## E3 ubiquitin-protein ligase RNF130 (RNF130), Homo sapiens

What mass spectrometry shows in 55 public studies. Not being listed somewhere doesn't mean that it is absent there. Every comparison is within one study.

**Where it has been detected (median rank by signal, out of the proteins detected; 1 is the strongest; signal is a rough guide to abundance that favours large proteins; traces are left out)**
- gastric cancer cell lines  rank 1700 of 7500 (1 study)
- COR-L24 cells  rank 2200 of 8500 (1 study)
- WM239A cells  rank 2000 of 7100 (1 study)
- vertebra  rank 2000 of 5700 (1 study)
- IMR-90 cells  rank 2400 of 7500 (1 study)
- pelvis  rank 2300 of 5400 (1 study)
- iPSC-derived macrophages  rank 2700 of 7200 (2 studies, 1500 to 3900)
- skull  rank 2900 of 5100 (1 study)
- TEX cells  rank 3300 of 6800 (1 study)
- PSN1 cells  rank 3800 of 8900 (1 study)
- LM2 cells  rank 3900 of 7400 (1 study)
- Huh7 cells  rank 3900 of 7200 (1 study)
- embryonic stem cells  rank 4700 of 9000 (1 study)
- HAP1 cells  rank 4300 of 7100 (2 studies, 4100 to 4600)
- monocyte-derived macrophages  rank 4100 of 5900 (3 studies, 2500 to 4100)
- BT-549 cells  rank 4600 of 7500 (1 study)
- MIA PaCa-2 cells  rank 5000 of 8600 (1 study)
- fibroblasts (Homo sapiens with Human betaherpesvirus 5)  rank 4500 of 6900 (1 study)
- foreskin fibroblasts  rank 5300 of 9000 (1 study)
- 1321N1 cells  rank 6100 of 11000 (1 study)
- LS180 cells  rank 6200 of 11000 (1 study)
- SK-MEL-28 cells  rank 6400 of 11000 (1 study)
- SW1463 cells  rank 6000 of 8600 (1 study)
- induced pluripotent stem cells  rank 6300 of 9600 (1 study)
- embryoid bodies  rank 6300 of 9500 (1 study)
- HT-1080 cells  rank 6200 of 8900 (1 study)
- colorectal tumor  rank 6700 of 10000 (1 study)
- MDA-MB-468 cells  rank 7100 of 11000 (1 study)

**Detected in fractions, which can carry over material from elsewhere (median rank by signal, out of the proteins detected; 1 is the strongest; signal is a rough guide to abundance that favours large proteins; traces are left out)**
- HEK293T cells, lysosomes  rank 340 of 2600 (1 study)
- HEK293T cells, extracellular vesicles  rank 500 of 2500 (1 study)
- IMR-90 cells, insoluble fraction  rank 2200 of 7300 (1 study)

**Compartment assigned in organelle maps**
- Golgi apparatus, including endosome and lysosome  MCF7 cells, U251 cells
- plasma membrane  HEK293 cells

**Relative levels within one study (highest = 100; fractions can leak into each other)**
- BT-549 cells 100, HCC1569 cells 37, MCF7 cells 35, LCC2 cells 32, down to SK-BR-3 cells 23
- MDA-MB-157 cells 100, SUM149PT cells 66, MCF7 cells 59, HCC1143 cells 53, down to HCC38 cells 35
- BT-549 cells 100, HCC2157 cells 48, HCC1599 cells 42, MDA-MB-468 cells 41, down to MDA-MB-453 cells 32
- SUP-B15 cells cell surface 100, BEL-1 cells cell surface 79, REH cells cell surface 64, SEM cells cell surface 29, down to RS4;11 cells cell surface 18
- COG-LL-317 cells 100, COG-LL-332h cells 91, SUP-B15 cells 89, TMD5 cells 85, down to HAL-01 cells 26
- COR-L24 cells 100, KYSE-270 cells 5, SU.86.86 cells 3
- fractions of HEK293T cells: REEP5-positive ER membrane vesicles 100, microsomes 38, whole 17
- fractions of MDA-MB-231 cells: small extracellular vesicles 100, blebbisomes 97, motile vesicles 57, large extracellular vesicles 47

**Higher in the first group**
- human CHLA-10 Ewing sarcoma cells with doxycycline-inducible EWSR1-FLI1 shRNA; doxycycline-induced EWSR1-FLI1 knockdown vs untreated: 1.5-fold (n=3)
- human Hap1 cells; chloroquine vs untreated: 5.8-fold (n=2)
- human Hap1 cells; chloroquine vs untreated, both DDI2 knockout: 6.4-fold (n=2)
- human HCC827 lung adenocarcinoma cells; gefitinib-resistant HCC827/GR vs parental HCC827: quantified only in GR resistant (n=3)
- lysosomes purified from human HEK293T cells; LYSET knockout vs wild type: 6.8-fold (n=3)
- human Huh7 hepatoma cells; 10 mM FAC vs untreated: quantified only in 10 mM FAC (n=4)
- human Huh7 hepatoma cells; 10 mM FAC with copper vs untreated: quantified only in 10 mM Cu-FAC (n=4)
- human KOLF2.1J iPSCs differentiated into neurons in culture; day 14 of neuronal differentiation vs undifferentiated iPSCs: 1.8-fold (n=5)
- human KOLF2.1J iPSCs differentiated into neurons in culture; day 21 of neuronal differentiation vs undifferentiated iPSCs: 2.1-fold (n=5)
- human KOLF2.1J iPSCs differentiated into neurons in culture; day 28 of neuronal differentiation vs undifferentiated iPSCs: 1.7-fold (n=5)
- lysosomes isolated by Lyso-IP from human K562 CRISPRi cells (total lysosomal extract); MYLIP knockdown vs non-targeting control: 2.5-fold (n=3)
- lysosomes isolated by Lyso-IP from human K562 CRISPRi cells (total lysosomal extract); ATP6V1E1 knockdown vs non-targeting control: 2.3-fold (n=3)
- human MHH-ES-1 Ewing sarcoma cells with doxycycline-inducible EWSR1-FLI1 shRNA; doxycycline-induced EWSR1-FLI1 knockdown vs untreated: 2.2-fold (n=3)
- human OCI-Ly18 diffuse large B cell lymphoma cells; EZH2 inhibitor vs DMSO: quantified only in EZH2 inhibitor (n=4)
- human SH-SY5Y neuroblastoma cells; differentiation for 10 days vs undifferentiated, wild type: 2.1-fold (n=3)
- human SK-ES-1 Ewing sarcoma cells with doxycycline-inducible EWSR1-FLI1 shRNA; doxycycline-induced EWSR1-FLI1 knockdown vs untreated: 1.5-fold (n=3)
- human SK-MEL-2 melanoma cells; CDS2 knockout vs control sgRNA: 2-fold (n=4)
- human SU-DHL-6 diffuse large B cell lymphoma cells; EZH2 inhibitor vs DMSO: 1.5-fold (n=4)

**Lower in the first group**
- FACS-sorted erythroid cells from in vitro differentiation of human CD34+ hematopoietic stem and progenitor cells; late basophilic stage vs proerythroblast/early basophilic stage: 2.3-fold (n=4)
- extracellular vesicles from human HEK-293T cells; TSPAN2 overexpression vs CD63 overexpression: quantified only in CD63 (n=3)
- NP-40-insoluble fraction of human IMR90 lung fibroblasts; replicative senescent vs proliferative: 1.6-fold (n=4)
- NP-40-insoluble fraction of human IMR90 lung fibroblasts; replicative senescent vs proliferative, both ATP-supplemented: 1.6-fold (n=4)
- total lysate of human IMR90 lung fibroblasts; replicative senescent vs proliferative: 1.8-fold (n=4)
- induced hepatocytes differentiated from human iPSCs in culture vs human induced pluripotent stem cells; induced hepatocytes vs iPSCs, both control: quantified only in iPSC control (n=5)
- human iPSC-derived cells carrying doxycycline-inducible NGN2, cultured feeder-free; day 7 of neuronal induction vs undifferentiated iPSCs: 1.7-fold (n=3)
- human induced pluripotent stem cells differentiated into keratinocytes in culture; day 17 of differentiation vs day 0: quantified only in Day 0 (n=5)
- human K562 leukemia cells; CDS2 knockout vs control sgRNA: 2.6-fold (n=4)
- human PaTu-8902 pancreatic cancer cells; 5 uM brequinar (7 days) vs DMSO: 2-fold (n=3)
- human induced pluripotent stem cell-derived retinal pigment epithelium monolayers; 12 h after enzymatic dissociation vs undissociated monolayer: 1.6-fold (n=3)
- human induced pluripotent stem cell-derived retinal pigment epithelium monolayers; 48 h after enzymatic dissociation vs undissociated monolayer: 1.7-fold (n=3)
- human UM-Chor1 chordoma cells expressing Cas9; TBXT-inhibiting DARPin D4 vs control DARPin E3_5, both with non-targeting sgRNA: 1.5-fold (n=3)
- human UM-Chor1 chordoma cells expressing Cas9; TBXT-inhibiting DARPin D4 vs control DARPin E3_5, both with IGFBP3 knockout: 2.2-fold (n=3)

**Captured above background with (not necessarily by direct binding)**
- cell surface of human 293T cells; biotinylated glycoproteins vs non-biotinylated background, parental cells: quantified only in PAR surface (n=4)
- streptavidin pull-downs from patient-derived glioblastoma culture U3017MG; endocytosed biotinylated capture vs control capture, hypoxia: quantified only in Endocytosed hypoxia (n=3)

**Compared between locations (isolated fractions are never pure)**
- Homo sapiens CD4+ T cells; nucleus vs cytosol, resting cells: 9-fold lower (n=3)
- Homo sapiens CD4+ T cells; membrane/organelle fraction vs cytosol, resting cells: 3.7-fold lower (n=3)
- extracellular vesicles from conditioned medium of human Jurkat cells; 100,000 g pellet vs 10,000 g pellet: 3.1-fold higher (n=3)
- extracellular vesicles from human MDA-MB-231 breast cancer cells; MoVes vs small EVs: 1.7-fold lower (n=3)
- Homo sapiens; skull vs pelvis: 1.6-fold lower (n=15)
- Homo sapiens; skull vs vertebra: 1.6-fold lower (n=15)

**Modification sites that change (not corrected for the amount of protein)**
- S341 phosphorylation (Q86XS8): human RPE-1 retinal pigment epithelial cells; kinase-dead DYRK1A(K188R)-SFB vs wild-type DYRK1A-SFB overexpression: 1.8-fold lower (n=4)
- T372 phosphorylation (Q86XS8): human BT-474 cells; 10% serum (10 min) vs untreated: 2.8-fold higher (n=4)